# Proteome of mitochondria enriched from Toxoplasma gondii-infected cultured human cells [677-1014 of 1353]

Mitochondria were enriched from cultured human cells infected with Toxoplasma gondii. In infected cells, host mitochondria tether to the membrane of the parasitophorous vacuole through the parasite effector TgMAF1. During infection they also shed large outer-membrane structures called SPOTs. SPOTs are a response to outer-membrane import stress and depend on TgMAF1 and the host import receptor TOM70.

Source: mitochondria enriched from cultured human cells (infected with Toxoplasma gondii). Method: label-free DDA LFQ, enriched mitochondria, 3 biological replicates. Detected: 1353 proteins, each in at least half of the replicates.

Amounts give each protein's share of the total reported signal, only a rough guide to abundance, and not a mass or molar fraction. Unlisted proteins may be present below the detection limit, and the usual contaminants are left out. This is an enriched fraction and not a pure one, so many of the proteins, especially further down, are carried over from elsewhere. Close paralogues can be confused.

677. PUF60: 130 ppm
678. DCAF13: 130 ppm
679. RBM42: 130 ppm
680. CYB5A: 130 ppm
681. MRPL32: 130 ppm
682. HDLBP: 130 ppm
683. NONO: 120 ppm
684. MTNAP1: 120 ppm
685. CYP51A1: 120 ppm
686. SCFD1: 120 ppm
687. MIX23: 120 ppm
688. APMAP: 120 ppm
689. DMAC2: 120 ppm
690. WDR83: 120 ppm
691. H2BC12: 120 ppm
692. ATPAF1: 120 ppm
693. EMC2: 120 ppm
694. HSD17B12: 120 ppm
695. ACOT9: 120 ppm
696. NDUFA11: 120 ppm
697. HELLS: 120 ppm
698. GUF1: 120 ppm
699. SNRPD2: 120 ppm
700. SEC61G: 120 ppm
701. PTRH1: 120 ppm
702. PRRC2C: 120 ppm
703. HSPA6: 120 ppm, detected in 2 of 3
704. H3-3A: 120 ppm
705. PCBP2: 120 ppm
706. IBA57: 120 ppm
707. MTIF2: 120 ppm
708. KIF2A: 120 ppm
709. MTCH1: 110 ppm
710. RARS2: 110 ppm
711. NXF1: 110 ppm
712. GPATCH4: 110 ppm
713. PET117: 110 ppm
714. TCEANC2: 110 ppm
715. AIMP1: 110 ppm
716. SMIM12: 110 ppm
717. DEK: 110 ppm
718. RAB5C: 110 ppm
719. SEC22B: 110 ppm
720. RRP7A: 110 ppm
721. PPA2: 110 ppm
722. EMG1: 110 ppm
723. TGGT1_264660 from Toxoplasma gondii: 110 ppm
724. HARS1: 110 ppm
725. GTPBP8: 110 ppm
726. AURKB: 110 ppm
727. TAMM41: 110 ppm
728. MOGS: 110 ppm
729. MMGT1: 110 ppm
730. SRSF11: 110 ppm
731. USP39: 110 ppm
732. KGD4: 110 ppm
733. PINX1: 110 ppm
734. ZNF281: 110 ppm
735. PTPMT1: 110 ppm
736. MPC1: 110 ppm
737. SFPQ: 100 ppm
738. METTL15: 100 ppm
739. CDK5RAP1: 100 ppm
740. ALDH9A1: 100 ppm
741. BYSL: 100 ppm
742. RAB10: 100 ppm
743. NIFK: 100 ppm
744. ACTC1/ACTA1/ACTG2/…: 100 ppm
745. FMC1: 100 ppm
746. PMAIP1: 99 ppm
747. SYNJ2BP: 99 ppm
748. LYRM7: 98 ppm
749. HNRNPA3: 97 ppm
750. EIF2S1: 97 ppm
751. PGRMC2: 97 ppm
752. ALDH7A1: 97 ppm
753. DHX35: 96 ppm
754. MAP9: 96 ppm
755. PRPF3: 96 ppm
756. HINT2: 96 ppm
757. NDUFB5: 95 ppm
758. AARS2: 95 ppm
759. DHRS4: 95 ppm
760. ANKLE2: 95 ppm
761. TRIM28: 94 ppm
762. BCKDHA: 94 ppm
763. EMC7: 94 ppm
764. RAB11FIP5: 92 ppm
765. TFRC: 92 ppm
766. AK3: 92 ppm
767. MRM2: 92 ppm
768. DDX47: 92 ppm
769. RMDN1: 91 ppm
770. BAK1: 91 ppm
771. SCP2: 91 ppm
772. ACADVL: 91 ppm
773. SRSF3: 91 ppm
774. MIPEP: 90 ppm
775. TSR3: 90 ppm
776. MATR3: 90 ppm
777. EIF3I: 90 ppm
778. BAG6: 90 ppm
779. LARS2: 89 ppm
780. BSG: 89 ppm
781. TUBA1B/TUBA4A: 88 ppm
782. METTL8: 88 ppm
783. CDK11B/CDK11A: 88 ppm
784. MIA3: 87 ppm
785. DDX21: 87 ppm
786. RBM3: 87 ppm
787. PRKACA: 87 ppm
788. MARCKS: 87 ppm
789. ACOT13: 87 ppm
790. H3-7: 86 ppm
791. SLC25A21: 86 ppm
792. MTIF3: 86 ppm
793. UFL1: 85 ppm
794. ZC3HAV1: 85 ppm
795. PPIL2: 85 ppm
796. IVD: 85 ppm
797. PDK3: 84 ppm
798. ELOC: 84 ppm
799. TOR1AIP1: 84 ppm
800. ECI1: 84 ppm
801. UBL4A: 84 ppm, detected in 2 of 3
802. SDF2L1: 83 ppm
803. COA4: 83 ppm
804. TWNK: 83 ppm
805. RAB8A: 83 ppm
806. TIMM22: 83 ppm
807. PRDX4: 82 ppm
808. ZNF24: 82 ppm
809. FSAF1: 81 ppm
810. MCCC1: 81 ppm
811. PRORP: 81 ppm
812. ASPH: 81 ppm
813. YBEY: 81 ppm
814. LMAN1: 80 ppm
815. TGGT1_220950 from Toxoplasma gondii: 80 ppm
816. NSDHL: 80 ppm
817. DDX17: 80 ppm
818. CHCHD10: 80 ppm
819. TGGT1_294800A from Toxoplasma gondii: 80 ppm
820. TGGT1_263040 from Toxoplasma gondii: 79 ppm
821. TIMM21: 79 ppm
822. SF3B5: 79 ppm
823. ERH: 79 ppm
824. EIF4A1: 79 ppm
825. WDR77: 78 ppm
826. ISOC2: 78 ppm
827. COQ6: 78 ppm
828. HNRNPK: 77 ppm
829. TGGT1_207840 from Toxoplasma gondii: 77 ppm
830. ACSL3: 76 ppm
831. NFX1: 76 ppm
832. CISD3: 76 ppm
833. BCKDK: 76 ppm
834. NSUN4: 76 ppm
835. GK/GK3: 75 ppm
836. POR: 75 ppm
837. TGGT1_215980 from Toxoplasma gondii: 74 ppm
838. TMED9: 74 ppm
839. DPM1: 74 ppm
840. ME2: 73 ppm
841. TGGT1_201390 from Toxoplasma gondii: 72 ppm
842. NSRP1: 72 ppm
843. HNRNPDL: 72 ppm
844. NDUFC1: 72 ppm
845. DNAJB11: 72 ppm
846. TMEM109: 71 ppm
847. HOXB9: 71 ppm
848. TGGT1_410370 from Toxoplasma gondii: 71 ppm
849. SLC25A12: 70 ppm
850. PEX14: 70 ppm
851. MT-CO2: 70 ppm
852. OPA3: 70 ppm
853. CDC42: 69 ppm
854. GNB1: 69 ppm
855. SURF1: 69 ppm
856. GNG5: 69 ppm
857. SNRPD3: 68 ppm
858. MEAF6: 67 ppm
859. SYNCRIP: 67 ppm
860. RPS19BP1: 67 ppm
861. AKAP12: 67 ppm
862. CNP: 67 ppm
863. PC: 67 ppm
864. CISD2: 66 ppm
865. FASTKD5: 66 ppm
866. EMC3: 66 ppm
867. DDRGK1: 66 ppm
868. RAP1B/RAP1BL: 66 ppm
869. SLC25A25: 66 ppm
870. BCL2L13: 66 ppm
871. PIMREG: 66 ppm
872. AUH: 65 ppm
873. SNRPB/SNRPN: 65 ppm
874. SEC62: 65 ppm
875. ECH1: 65 ppm
876. YARS2: 64 ppm
877. TRIAP1: 64 ppm
878. LMNB2: 63 ppm
879. RBMX: 63 ppm
880. TMEM160: 63 ppm
881. TMEM126A: 63 ppm
882. TXNDC5: 63 ppm
883. SRP68: 63 ppm
884. RPS12: 62 ppm
885. LARP1: 62 ppm, detected in 2 of 3
886. HLTF: 61 ppm
887. HNRNPAB: 61 ppm
888. MFN1: 60 ppm
889. DHX37: 60 ppm
890. SARS2: 60 ppm
891. SEC63: 60 ppm
892. ILF3: 60 ppm
893. RP9: 60 ppm
894. FDX1: 59 ppm
895. UQCC5: 59 ppm
896. TGGT1_225080 from Toxoplasma gondii: 59 ppm
897. CSNK1E: 59 ppm
898. WBP11: 59 ppm
899. NAT10: 59 ppm
900. RRP36: 59 ppm
901. COA5: 59 ppm
902. RDH14: 58 ppm
903. SLC25A20: 58 ppm
904. LACTB: 58 ppm
905. ABHD10: 58 ppm
906. METTL17: 58 ppm
907. KLF16: 57 ppm
908. ALDH1L2: 57 ppm
909. VWA8: 57 ppm
910. BPHL: 57 ppm
911. ARMCX3: 57 ppm
912. EARS2: 57 ppm
913. ATP1A1: 57 ppm
914. KARS1: 57 ppm
915. TMEM11: 56 ppm
916. L2HGDH: 56 ppm
917. NCBP2AS2: 56 ppm
918. HOXA5: 56 ppm
919. RCC1: 56 ppm
920. RAB1B: 56 ppm
921. ERP44: 55 ppm
922. RTCB: 55 ppm
923. GPT2: 55 ppm
924. TMEM177: 55 ppm
925. CHERP: 55 ppm
926. FAR1: 55 ppm
927. CHCHD7: 55 ppm
928. SMIM8: 54 ppm
929. COLGALT1: 54 ppm
930. XPNPEP3: 54 ppm
931. DUSP11: 54 ppm
932. HMOX1: 54 ppm
933. M0QYT0 (RRM domain-containing protein): 53 ppm
934. PPIL4: 53 ppm
935. MMAB: 53 ppm
936. HOXB6: 53 ppm
937. NOL7: 53 ppm
938. TGGT1_275440 from Toxoplasma gondii: 52 ppm
939. PNO1: 52 ppm
940. DCAKD: 52 ppm
941. CHP1: 51 ppm
942. RAB6A: 51 ppm
943. SRRM2: 51 ppm
944. CWC25: 51 ppm
945. TGGT1_288720 from Toxoplasma gondii: 51 ppm
946. MTARC2: 51 ppm
947. TGGT1_309590 from Toxoplasma gondii: 51 ppm
948. NDUFV3: 51 ppm
949. COMTD1: 50 ppm
950. HSDL1: 50 ppm
951. MRPS24: 50 ppm
952. HTRA2: 50 ppm
953. HNRNPH1: 50 ppm
954. SLC27A4: 50 ppm
955. MGST3: 50 ppm
956. MTERF4: 49 ppm
957. COX14: 49 ppm
958. NDUFAB1: 49 ppm
959. SF3B2: 48 ppm
960. ELOB: 48 ppm
961. KPNB1: 48 ppm
962. PCBP1: 48 ppm
963. COPA: 48 ppm, detected in 2 of 3
964. RAB21: 48 ppm
965. ALKBH5: 48 ppm
966. CCDC59: 47 ppm
967. PDIA5: 47 ppm
968. UQCC4: 46 ppm
969. NGRN: 46 ppm, detected in 2 of 3
970. ARMC10: 46 ppm
971. FAM210A: 46 ppm
972. LSM14B: 46 ppm
973. SNRPB2: 46 ppm
974. ALDH3A2: 46 ppm
975. EIF4G1: 46 ppm
976. SLC25A15: 46 ppm
977. CAPRIN1: 46 ppm
978. KYAT3: 46 ppm
979. P3H1: 46 ppm
980. MTFP1: 46 ppm
981. CCDC90B: 45 ppm
982. OGDH: 45 ppm
983. P4HA1: 45 ppm
984. HIBCH: 45 ppm
985. SELENOH: 44 ppm
986. COQ5: 44 ppm
987. HNRNPD: 44 ppm
988. PQBP1: 44 ppm
989. USP16: 43 ppm
990. COA1: 43 ppm
991. LBR: 43 ppm
992. C3: 43 ppm
993. MUL1: 42 ppm
994. C1R: 42 ppm
995. RHOT1: 42 ppm
996. PARS2: 42 ppm
997. PUS1: 42 ppm
998. TGGT1_226970 from Toxoplasma gondii: 42 ppm
999. BAX: 42 ppm
1000. ZBTB10: 42 ppm, detected in 2 of 3
1001. TGGT1_228170 from Toxoplasma gondii: 42 ppm
1002. AIMP2: 42 ppm
1003. GATB: 41 ppm
1004. HNRNPL: 41 ppm
1005. LSG1: 41 ppm
1006. FBL: 41 ppm
1007. RHOA: 41 ppm
1008. HSP90AA1: 41 ppm
1009. RBFA: 41 ppm
1010. ALDH4A1: 41 ppm
1011. DDX1: 41 ppm
1012. TAF10: 41 ppm
1013. ABCF2: 41 ppm
1014. ISCU: 41 ppm